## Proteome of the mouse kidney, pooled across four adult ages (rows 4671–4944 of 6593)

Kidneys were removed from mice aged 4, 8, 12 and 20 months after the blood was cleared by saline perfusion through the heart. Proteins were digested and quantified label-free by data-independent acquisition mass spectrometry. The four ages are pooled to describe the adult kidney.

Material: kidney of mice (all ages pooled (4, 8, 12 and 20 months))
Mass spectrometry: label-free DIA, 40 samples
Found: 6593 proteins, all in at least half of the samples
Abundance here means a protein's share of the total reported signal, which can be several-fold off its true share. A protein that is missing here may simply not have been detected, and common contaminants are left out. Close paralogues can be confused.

BRCA1-associated protein (Brap) [Q99MP8]: 5.6 ppm; Auxilin (Dnajc6) [Q80TZ3]: 5.6 ppm; Serine/threonine-protein kinase SMG1 (Smg1) [Q8BKX6]: 5.6 ppm, found in 36 of 40; Afamin (Afm) [O89020]: 5.6 ppm, found in 39 of 40; MIF4G domain-containing protein (Mif4gd) [Q3UBZ5]: 5.6 ppm; Diacylglycerol lipase-beta (Daglb) [Q91WC9]: 5.6 ppm; Interferon-induced, double-stranded RNA-activated protein kinase (Eif2ak2) [Q03963]: 5.6 ppm; Solute carrier family 12 member 2 (Slc12a2) [P55012]: 5.6 ppm; ATP-dependent DNA/RNA helicase DHX36 (Dhx36) [Q8VHK9]: 5.6 ppm; Tumor protein D53 (Tpd52l1) [O54818]: 5.6 ppm.
IQ motif and SEC7 domain-containing protein 1 (Iqsec1) [Q8R0S2]: 5.6 ppm; General transcription factor 3C polypeptide 4 (Gtf3c4) [Q8BMQ2]: 5.6 ppm; Poly(A) RNA polymerase, mitochondrial (Mtpap) [Q9D0D3]: 5.6 ppm; Protein cordon-bleu (Cobl) [Q5NBX1]: 5.6 ppm, found in 30 of 40; Ubiquilin-4 (Ubqln4) [Q99NB8]: 5.6 ppm; Coagulation factor XIII A chain (F13a1) [Q8BH61]: 5.6 ppm; Sialate O-acetylesterase (Siae) [P70665]: 5.6 ppm; Zinc finger protein ubi-d4 (Dpf2) [Q61103]: 5.6 ppm; Myotubularin-related protein 9 (Mtmr9) [Q9Z2D0]: 5.6 ppm; NPC intracellular cholesterol transporter 1 (Npc1) [O35604]: 5.6 ppm.
Cleavage and polyadenylation specificity factor subunit 4 (Cpsf4) [Q8BQZ5]: 5.5 ppm, found in 38 of 40; Paralemmin-3 (Palm3) [A2TJV2]: 5.5 ppm; Polypeptide N-acetylgalactosaminyltransferase 14 (Galnt14) [Q8BVG5]: 5.5 ppm; GDP-fucose protein O-fucosyltransferase 1 (Pofut1) [Q91ZW2]: 5.5 ppm; WD repeat domain phosphoinositide-interacting protein 4 (Wdr45) [Q91VM3]: 5.5 ppm; Cytospin-B (Specc1) [Q5SXY1]: 5.5 ppm; Pericentriolar material 1 protein (Pcm1) [Q9R0L6]: 5.5 ppm; Replication protein A 70 kDa DNA-binding subunit (Rpa1) [Q8VEE4]: 5.5 ppm; Coiled-coil domain-containing protein 91 (Ccdc91) [Q9D8L5]: 5.5 ppm; RIKEN cDNA 2900026A02 gene (2900026A02Rik) [A0A1B0GR85]: 5.5 ppm, found in 24 of 40.
Metalloreductase STEAP2 (Steap2) [Q8BWB6]: 5.5 ppm; Prolyl 4-hydroxylase subunit alpha-2 (P4ha2) [Q60716]: 5.5 ppm; Receptor-type tyrosine-protein phosphatase C (Ptprc) [P06800]: 5.5 ppm; SUN domain-containing protein 1 (Sun1) [Q9D666]: 5.5 ppm; Endoplasmic reticulum junction formation protein lunapark (Lnpk) [Q7TQ95]: 5.5 ppm, found in 39 of 40; Anion exchange protein 2 (Slc4a2) [P13808]: 5.5 ppm; Tenascin (Tnc) [Q80YX1]: 5.5 ppm; Ribosomal protein S6 kinase beta-2 (Rps6kb2) [Q9Z1M4]: 5.5 ppm, found in 38 of 40; Protein C-mannosyl-transferase DPY19L1 (Dpy19l1) [A6X919]: 5.5 ppm, found in 37 of 40; RNA-binding protein 15 (Rbm15) [Q0VBL3]: 5.5 ppm.
Tyrosine-protein kinase Mer (Mertk) [Q60805]: 5.5 ppm; Disks large homolog 3 (Dlg3) [P70175]: 5.5 ppm; HEAT repeat-containing protein 5A (Heatr5a) [Q5PRF0]: 5.5 ppm; Immunoglobulin lambda constant 1 (Iglc1) [A0A0G2JE99]: 5.5 ppm; RNA-binding protein 42 (Rbm42) [Q91V81]: 5.5 ppm; Myotubularin-related protein 13 (Sbf2) [E9PXF8]: 5.5 ppm; Serine/threonine-protein kinase TAO1 (Taok1) [Q5F2E8]: 5.5 ppm; Cyclin-dependent kinase 4 inhibitor C (Cdkn2c) [Q60772]: 5.5 ppm; Sperm-associated antigen 7 (Spag7) [Q7TNE3]: 5.5 ppm, found in 39 of 40; Aldehyde dehydrogenase family 3 member B1 (Aldh3b1) [Q80VQ0]: 5.5 ppm, found in 39 of 40.
EPM2A-interacting protein 1 (Epm2aip1) [Q8VEH5]: 5.5 ppm; TBC1 domain family member 5 (Tbc1d5) [Q80XQ2]: 5.5 ppm; 40-kDa huntingtin-associated protein (F8a1) [Q00558]: 5.5 ppm; Solute carrier family 7 member 13 (Slc7a13) [Q91WN3]: 5.4 ppm, found in 20 of 40; Ubiquitin-associated domain-containing protein 1 (Ubac1) [Q8VDI7]: 5.4 ppm, found in 38 of 40; Protein LSM14 homolog B (Lsm14b) [Q8CGC4]: 5.4 ppm, found in 33 of 40; Tetraspanin-33 (Tspan33) [Q8R3S2]: 5.4 ppm; Transmembrane anterior posterior transformation protein 1 (Tapt1) [Q4VBD2]: 5.4 ppm; 5-cytosine rRNA methyltransferase NSUN4 (Nsun4) [Q9CZ57]: 5.4 ppm; UDP-glucuronosyltransferase (Ugt1a10) [E9PXN7]: 5.4 ppm.
GPI ethanolamine phosphate transferase 2 (Pigg) [D3Z3Y1]: 5.4 ppm; Immunoglobulin heavy variable 1-76 (Ighv1-76) [A0A0B4J1N0]: 5.4 ppm, found in 35 of 40; Glutaredoxin-like protein C5orf63 homolog (Q9CWB7): 5.4 ppm; Integrin alpha-5 (Itga5) [P11688]: 5.4 ppm; Sec1 family domain-containing protein 2 (Scfd2) [Q8BTY8]: 5.4 ppm; Spectrin beta chain, erythrocytic (Sptb) [P15508]: 5.4 ppm; Poly(rC)-binding protein 3 (Pcbp3) [P57722]: 5.4 ppm; E3 ubiquitin-protein ligase TRIM32 (Trim32) [Q8CH72]: 5.4 ppm; Angiotensinogen (Agt) [P11859]: 5.4 ppm; Inositol polyphosphate 1-phosphatase (Inpp1) [P49442]: 5.4 ppm.
Immunity-related GTPase family Q protein (Irgq) [Q8VIM9]: 5.4 ppm; Cyclin-K (Ccnk) [O88874]: 5.4 ppm, found in 38 of 40; Cyclin-dependent kinase inhibitor 1B (Cdkn1b) [P46414]: 5.4 ppm, found in 39 of 40; DNA-directed RNA polymerases I and III subunit RPAC1 (Polr1c) [P52432]: 5.3 ppm; Disintegrin and metalloproteinase domain-containing protein 17 (Adam17) [Q9Z0F8]: 5.3 ppm; Cytosolic phospholipase A2 (Pla2g4a) [P47713]: 5.3 ppm; Integrator complex subunit 11 (Ints11) [Q9CWS4]: 5.3 ppm; Gamma-tubulin complex component 2 (Tubgcp2) [Q921G8]: 5.3 ppm; Exosome complex exonuclease RRP42 (Exosc7) [Q9D0M0]: 5.3 ppm; Conserved oligomeric Golgi complex subunit 7 (Cog7) [Q3UM29]: 5.3 ppm.
Macrophage mannose receptor 1 (Mrc1) [Q61830]: 5.3 ppm, found in 39 of 40; Syntenin-1 (Sdcbp) [O08992]: 5.3 ppm; Endoplasmic reticulum-Golgi intermediate compartment protein 2 (Ergic2) [Q9CR89]: 5.3 ppm; Kazrin (Kazn) [Q69ZS8]: 5.3 ppm; Inositol polyphosphate 5-phosphatase OCRL (Ocrl) [Q6NVF0]: 5.3 ppm, found in 37 of 40; Low affinity immunoglobulin gamma Fc region receptor II (Fcgr2) [P08101]: 5.3 ppm; CDP-diacylglycerol--glycerol-3-phosphate 3-phosphatidyltransferase, mitochondrial (Pgs1) [Q8BHF7]: 5.3 ppm; Alpha/beta hydrolase domain-containing protein 17B (Abhd17b) [Q7M759]: 5.3 ppm; Immunoglobulin kappa variable 6-13 (Igkv6-13) [A0A075B5N7]: 5.3 ppm, found in 38 of 40; TBC1 domain family, member 22B (Tbc1d22b) [Q80VE5]: 5.3 ppm.
Ras-related protein Rab-12 (Rab12) [P35283]: 5.3 ppm; Endothelial protein C receptor (Procr) [Q64695]: 5.3 ppm; cAMP-dependent protein kinase type II-beta regulatory subunit (Prkar2b) [P31324]: 5.3 ppm; MAP/microtubule affinity-regulating kinase 3 (Mark3) [Q03141]: 5.2 ppm; BPI fold-containing family A member 2 (Bpifa2) [P07743]: 5.2 ppm, found in 39 of 40; 4-galactosyl-N-acetylglucosaminide 3-alpha-L-fucosyltransferase 9 (Fut9) [O88819]: 5.2 ppm; Receptor-type tyrosine-protein phosphatase eta (Ptprj) [Q64455]: 5.2 ppm; Cyclin-dependent kinase 7 (Cdk7) [Q03147]: 5.2 ppm; Rapamycin-insensitive companion of mTOR (Rictor) [Q6QI06]: 5.2 ppm; Zinc finger protein 638 (Znf638) [Q61464]: 5.2 ppm.
Envoplakin (Evpl) [Q9D952]: 5.2 ppm, found in 38 of 40; Desmoplakin (Dsp) [E9Q557]: 5.2 ppm; Rab5 GDP/GTP exchange factor (Rabgef1) [Q9JM13]: 5.2 ppm; Kin of IRRE-like protein 1 (Kirrel1) [Q80W68]: 5.2 ppm; Protein mono-ADP-ribosyltransferase PARP9 (Parp9) [Q8CAS9]: 5.2 ppm; Keratinocyte-associated transmembrane protein 2 (Kct2) [Q8K201]: 5.2 ppm; Immunoglobulin kappa chain variable 8-24 (Igkv8-24) [A0A140T8P5]: 5.2 ppm, found in 36 of 40; Collagen alpha-2(I) chain (Col1a2) [Q01149]: 5.2 ppm, found in 35 of 40; Estradiol 17-beta-dehydrogenase 2 (Hsd17b2) [P51658]: 5.2 ppm, found in 39 of 40; Myogenesis-regulating glycosidase (Myorg) [Q69ZQ1]: 5.2 ppm.
Monoacylglycerol lipase ABHD6 (Abhd6) [Q8R2Y0]: 5.2 ppm; SWI/SNF-related matrix-associated actin-dependent regulator of chromatin subfamily B member 1 (Smarcb1) [Q9Z0H3]: 5.2 ppm; Gasdermin-D (Gsdmd) [Q9D8T2]: 5.2 ppm, found in 39 of 40; Thioredoxin-like protein 4A (Txnl4a) [P83877]: 5.2 ppm; Nucleoside diphosphate kinase homolog 7 (Nme7) [Q9QXL8]: 5.2 ppm, found in 39 of 40; DEP domain-containing protein 7 (Depdc7) [Q91WS7]: 5.2 ppm; D-2-hydroxyglutarate dehydrogenase, mitochondrial (D2hgdh) [Q8CIM3]: 5.2 ppm; UDP-N-acetylglucosamine--dolichyl-phosphate N-acetylglucosaminephosphotransferase (Dpagt1) [P42867]: 5.2 ppm; Sodium/hydrogen exchanger 8 (Slc9a8) [Q8R4D1]: 5.1 ppm; Pumilio homolog 1 (Pum1) [Q80U78]: 5.1 ppm.
Protein Shroom4 (Shroom4) [Q1W617]: 5.1 ppm; Jupiter microtubule associated homolog 2 (Jpt2) [Q6PGH2]: 5.1 ppm, found in 35 of 40; Stabilin-1 (Stab1) [Q8R4Y4]: 5.1 ppm; Aftiphilin (Aftph) [Q80WT5]: 5.1 ppm; BSD domain-containing protein 1 (Bsdc1) [Q80Y55]: 5.1 ppm; DnaJ homolog subfamily C member 28 (Dnajc28) [Q8VCE1]: 5.1 ppm; Protein-S-isoprenylcysteine O-methyltransferase (Icmt) [Q9EQK7]: 5.1 ppm; StAR-related lipid transfer protein 7, mitochondrial (Stard7) [Q8R1R3]: 5.1 ppm; Autotaxin (Enpp2) [Q9R1E6]: 5.1 ppm; Claudin-4 (Cldn4) [O35054]: 5.1 ppm, found in 39 of 40.
Peptidyl-prolyl cis-trans isomerase G (Ppig) [A2AR02]: 5.1 ppm; Adenine nucleotide translocase lysine N-methyltransferase (Antkmt) [Q501J2]: 5.1 ppm; High affinity copper uptake protein 1 (Slc31a1) [Q8K211]: 5.1 ppm; Dynein axonemal assembly factor 10 (Dnaaf10) [Q8BGF3]: 5.1 ppm; AN1-type zinc finger protein 1 (Zfand1) [Q8BFR6]: 5.1 ppm; 85/88 kDa calcium-independent phospholipase A2 (Pla2g6) [P97819]: 5.1 ppm; DmX-like protein 2 (Dmxl2) [Q8BPN8]: 5.1 ppm; KIF-binding protein (Kifbp) [Q6ZPU9]: 5.1 ppm; Lysosomal phospholipase A and acyltransferase (Pla2g15) [Q8VEB4]: 5.1 ppm; Immunoglobulin kappa variable 3-2 (Igkv3-2) [A0A075B5P0]: 5.1 ppm, found in 37 of 40.
DNA mismatch repair protein Msh2 (Msh2) [P43247]: 5.1 ppm; Ubiquitin-conjugating enzyme E2 J1 (Ube2j1) [Q9JJZ4]: 5 ppm; Serine/threonine-protein phosphatase 4 regulatory subunit 1 (Ppp4r1) [Q8K2V1]: 5 ppm; Lariat debranching enzyme (Dbr1) [Q923B1]: 5 ppm; Zinc finger CCCH type-containing 7B (Zc3h7b) [F8VPP8]: 5 ppm; Leucine-rich HEV glycoprotein (Lrg1) [Q91XL1]: 5 ppm, found in 39 of 40; GPI alpha-1,2-mannosyltransferase 3 (Pigb) [Q9JJQ0]: 5 ppm; Type 2 phosphatidylinositol 4,5-bisphosphate 4-phosphatase (Pip4p2) [Q9CZX7]: 5 ppm; Integrin beta-2 (Itgb2) [P11835]: 5 ppm; Protein GOLM2 (Golm2) [Q6P2L7]: 5 ppm, found in 39 of 40.
Alpha-taxilin (Txlna) [Q6PAM1]: 5 ppm; Zinc-alpha-2-glycoprotein (Azgp1) [Q64726]: 5 ppm; Enolase-phosphatase E1 (Enoph1) [Q8BGB7]: 5 ppm; Immunoglobulin kappa variable 3-7 (Igkv3-7) [A0A075B5N9]: 5 ppm, found in 29 of 40; [Pyruvate dehydrogenase (acetyl-transferring)] kinase isozyme 4, mitochondrial (Pdk4) [O70571]: 5 ppm, found in 37 of 40; WD repeat-containing protein 43 (Wdr43) [Q6ZQL4]: 5 ppm; H(+)/Cl(-) exchange transporter 7 (Clcn7) [O70496]: 5 ppm; Lipoprotein lipase (Lpl) [P11152]: 5 ppm; E3 ubiquitin-protein ligase ZNRF2 (Znrf2) [Q71FD5]: 5 ppm, found in 38 of 40; Ubiquitin-conjugating enzyme E2 D1 (Ube2d1) [P61080]: 5 ppm, found in 36 of 40.
Inhibitor of nuclear factor kappa-B kinase subunit alpha (Chuk) [Q60680]: 5 ppm; Transcriptional repressor p66 alpha (Gatad2a) [Q8CHY6]: 4.9 ppm; Complement C1q subcomponent subunit B (C1qb) [P14106]: 4.9 ppm; Glucose-induced degradation protein 8 homolog (Gid8) [Q9D7M1]: 4.9 ppm; Carboxypeptidase D (Cpd) [O89001]: 4.9 ppm; Uncharacterized protein CXorf38 homolog (Q8C5K5): 4.9 ppm, found in 38 of 40; Neural cell adhesion molecule 2 (Ncam2) [O35136]: 4.9 ppm, found in 37 of 40; Phosphatidylinositol 4-phosphate 5-kinase type-1 gamma (Pip5k1c) [O70161]: 4.9 ppm; Centromere/kinetochore protein zw10 homolog (Zw10) [O54692]: 4.9 ppm; Conserved oligomeric Golgi complex subunit 5 (Cog5) [Q8C0L8]: 4.9 ppm.
Ataxin-3 (Atxn3) [Q9CVD2]: 4.9 ppm; Gasdermin-C2 (Gsdmc2) [Q2KHK6]: 4.9 ppm, found in 32 of 40; Hamartin (Tsc1) [Q9EP53]: 4.9 ppm; KN motif and ankyrin repeat domain-containing protein 3 (Kank3) [Q9Z1P7]: 4.9 ppm; Chemerin-like receptor 1 (Cmklr1) [P97468]: 4.9 ppm, found in 29 of 40; TBC1 domain family member 22A (Tbc1d22a) [Q8R5A6]: 4.8 ppm; MMS19 nucleotide excision repair protein homolog (Mms19) [Q9D071]: 4.8 ppm; Diphosphoinositol polyphosphate phosphohydrolase 1 (Nudt3) [Q9JI46]: 4.8 ppm; Stonin-1 (Ston1) [Q8CDJ8]: 4.8 ppm; Man(5)GlcNAc(2)-PP-dolichol translocation protein RFT1 (Rft1) [Q8C3B8]: 4.8 ppm, found in 36 of 40.
Beta-ureidopropionase (Upb1) [Q8VC97]: 4.8 ppm, found in 39 of 40; Vascular endothelial zinc finger 1 (Vezf1) [Q5SXC4]: 4.8 ppm; Molybdenum cofactor sulfurase (Mocos) [Q14CH1]: 4.8 ppm; Wolframin (Wfs1) [P56695]: 4.8 ppm; Acyl-CoA (8-3)-desaturase (Fads1) [Q920L1]: 4.8 ppm; Protein PET117 homolog, mitochondrial (Pet117) [P0DJF2]: 4.8 ppm, found in 36 of 40; Transducin-like enhancer protein 3 (Tle3) [Q08122]: 4.8 ppm; Leucine-rich repeat flightless-interacting protein 2 (Lrrfip2) [Q91WK0]: 4.8 ppm; Alpha-catulin (Ctnnal1) [O88327]: 4.8 ppm; AN1-type zinc finger protein 2B (Zfand2b) [Q91X58]: 4.8 ppm.
DCN1-like protein 5 (Dcun1d5) [Q9CXV9]: 4.8 ppm; Single-strand selective monofunctional uracil DNA glycosylase (Smug1) [Q6P5C5]: 4.8 ppm; Golgin subfamily A member 3 (Golga3) [P55937]: 4.8 ppm; Protein S100-A16 (S100a16) [Q9D708]: 4.8 ppm; Midkine (Mdk) [P12025]: 4.8 ppm, found in 39 of 40; Eukaryotic translation initiation factor 4E type 2 (Eif4e2) [Q8BMB3]: 4.8 ppm; Pleckstrin homology-like domain family B member 1 (Phldb1) [Q6PDH0]: 4.8 ppm; Alsin (Als2) [Q920R0]: 4.8 ppm; Gamma-glutamyl hydrolase (Ggh) [Q9Z0L8]: 4.8 ppm, found in 39 of 40; Conserved oligomeric Golgi complex subunit 2 (Cog2) [Q921L5]: 4.8 ppm.
5-taurinomethyluridine-[tRNA] synthase subunit GTPB3, mitochondrial (Gtpbp3) [Q923K4]: 4.8 ppm; LYR motif-containing protein 1 (Lyrm1) [Q9CQB7]: 4.8 ppm; Solute carrier family 25 member 44 (Slc25a44) [Q8BGF9]: 4.8 ppm; Ubiquitin-like protein ISG15 (Isg15) [Q64339]: 4.8 ppm; Rap1 GTPase-activating protein 2 (Rap1gap2) [Q5SVL6]: 4.8 ppm, found in 39 of 40; Protein mono-ADP-ribosyltransferase PARP4 (Parp4) [E9PYK3]: 4.8 ppm; Vesicle transport protein USE1 (Use1) [Q9CQ56]: 4.8 ppm; Peroxisomal membrane protein PEX13 (Pex13) [Q9D0K1]: 4.8 ppm; EKC/KEOPS complex subunit Tp53rkb (Tp53rkb) [Q99PW4]: 4.8 ppm; Nucleoporin Nup43 (Nup43) [P59235]: 4.8 ppm.
Conserved oligomeric Golgi complex subunit 1 (Cog1) [Q9Z160]: 4.8 ppm; Rap guanine nucleotide exchange factor 3 (Rapgef3) [Q8VCC8]: 4.8 ppm; Cleavage stimulation factor subunit 1 (Cstf1) [Q99LC2]: 4.8 ppm; Neutral amino acid transporter B(0) (Slc1a5) [P51912]: 4.7 ppm; Multifunctional procollagen lysine hydroxylase and glycosyltransferase LH3 (Plod3) [Q9R0E1]: 4.7 ppm; CBP80/20-dependent translation initiation factor (Ctif) [Q6PEE2]: 4.7 ppm, found in 39 of 40; Kinesin-like protein KIF3A (Kif3a) [P28741]: 4.7 ppm; Cleavage and polyadenylation specificity factor subunit 2 (Cpsf2) [O35218]: 4.7 ppm; Copine-2 (Cpne2) [P59108]: 4.7 ppm, found in 38 of 40; Leucine-rich repeat and calponin homology domain-containing protein 1 (Lrch1) [P62046]: 4.7 ppm.
GRAM domain-containing protein 2B (Gramd2b) [Q6PEM6]: 4.7 ppm, found in 36 of 40; N-alpha-acetyltransferase 20 (Naa20) [P61600]: 4.7 ppm; WD repeat-containing protein 82 (Wdr82) [Q8BFQ4]: 4.7 ppm; Cell adhesion molecule CEACAM2 (Ceacam2) [Q925P2]: 4.7 ppm, found in 36 of 40; DCN1-like protein 2 (Dcun1d2) [Q8BZJ7]: 4.7 ppm, found in 39 of 40; WD repeat-containing protein 72 (Wdr72) [D3YYM4]: 4.7 ppm; Ceroid-lipofuscinosis, neuronal 6 (Cln6) [Q3U466]: 4.7 ppm; Myeloid differentiation primary response protein MyD88 (Myd88) [P22366]: 4.7 ppm; GTPase NRas (Nras) [P08556]: 4.7 ppm, found in 37 of 40; SWI/SNF-related matrix-associated actin-dependent regulator of chromatin subfamily A member 4 (Smarca4) [Q3TKT4]: 4.7 ppm.
A-kinase anchor protein 9 (Akap9) [Q70FJ1]: 4.7 ppm; Leucine-rich repeat protein SHOC-2 (Shoc2) [O88520]: 4.7 ppm; RNA helicase (Dhx16) [G3X8X0]: 4.7 ppm; KH domain-containing, RNA-binding, signal transduction-associated protein 3 (Khdrbs3) [Q9R226]: 4.7 ppm; GA-binding protein alpha chain (Gabpa) [Q00422]: 4.7 ppm; Zinc finger CCHC domain-containing protein 8 (Zcchc8) [Q9CYA6]: 4.7 ppm; Coiled-coil domain-containing protein 141 (Ccdc141) [E9Q8Q6]: 4.7 ppm; GTP-binding protein 4 (Gtpbp4) [Q99ME9]: 4.7 ppm; Transcription factor Sp1 (Sp1) [O89090]: 4.7 ppm, found in 38 of 40; Serine protease HTRA1 (Htra1) [Q9R118]: 4.7 ppm, found in 39 of 40.
Complement C1q subcomponent subunit A (C1qa) [P98086]: 4.6 ppm, found in 35 of 40; Ubiquitin thioesterase otulin (Otulin) [Q3UCV8]: 4.6 ppm; Importin subunit alpha-4 (Kpna3) [O35344]: 4.6 ppm; Mesoderm induction early response protein 1 (Mier1) [Q5UAK0]: 4.6 ppm, found in 39 of 40; CapZ-interacting protein (Rcsd1) [Q3UZA1]: 4.6 ppm, found in 36 of 40; Tubulin alpha chain-like 3 (Tubal3) [Q3UX10]: 4.6 ppm; Cleavage and polyadenylation specificity factor subunit 3 (Cpsf3) [Q9QXK7]: 4.6 ppm; WASH complex subunit 2 (Washc2) [Q6PGL7]: 4.6 ppm; Torsin-1A (Tor1a) [Q9ER39]: 4.6 ppm; Membrane-associated guanylate kinase, WW and PDZ domain-containing protein 2 (Magi2) [Q9WVQ1]: 4.6 ppm.
RCC1-like G exchanging factor-like protein (Rcc1l) [Q9CYF5]: 4.6 ppm; Small ribosomal subunit protein bS18m (Mrps18c) [Q8R2L5]: 4.6 ppm; Phosphatidylinositol-3,5-bisphosphate 3-phosphatase MTMR3 (Mtmr3) [Q8K296]: 4.6 ppm; Rho guanine nucleotide exchange factor 28 (Arhgef28) [P97433]: 4.6 ppm; Serine/threonine-protein kinase PAK 3 (Pak3) [Q61036]: 4.6 ppm; C2 domain-containing protein 2 (C2cd2) [E9Q3C1]: 4.6 ppm; Pleckstrin homology domain-containing family B member 2 (Plekhb2) [Q9QZC7]: 4.6 ppm; Armadillo-like helical domain-containing protein 3 (Armh3) [Q6PD19]: 4.6 ppm; Interleukin-12 subunit beta (Il12b) [P43432]: 4.6 ppm; Syntaxin-2 (Stx2) [Q00262]: 4.6 ppm.
EGF-containing fibulin-like extracellular matrix protein 2 (Efemp2) [Q9WVJ9]: 4.6 ppm; Kinesin light chain 1 (Klc1) [O88447]: 4.6 ppm; STE20-related kinase adapter protein beta (Stradb) [Q8K4T3]: 4.6 ppm; Potassium channel tetramerisation domain-containing 12b (Kctd12b) [Q8C7J6]: 4.6 ppm; Echinoderm microtubule-associated protein-like 3 (Eml3) [Q8VC03]: 4.6 ppm; 2-hydroxyacylsphingosine 1-beta-galactosyltransferase (Ugt8) [Q64676]: 4.6 ppm, found in 32 of 40; Pescadillo homolog (Pes1) [Q9EQ61]: 4.6 ppm; THO complex subunit 1 (Thoc1) [Q8R3N6]: 4.5 ppm; Serine/threonine-protein kinase B-raf (Braf) [P28028]: 4.5 ppm, found in 38 of 40; GPI-anchor transamidase component PIGT (Pigt) [Q8BXQ2]: 4.5 ppm.
Ankyrin repeat domain-containing protein 13A (Ankrd13a) [Q80UP5]: 4.5 ppm; Coronin-2B (Coro2b) [Q8BH44]: 4.5 ppm; Dipeptidyl peptidase 8 (Dpp8) [Q80YA7]: 4.5 ppm; 1-acylglycerol-3-phosphate O-acyltransferase ABHD5 (Abhd5) [Q9DBL9]: 4.5 ppm.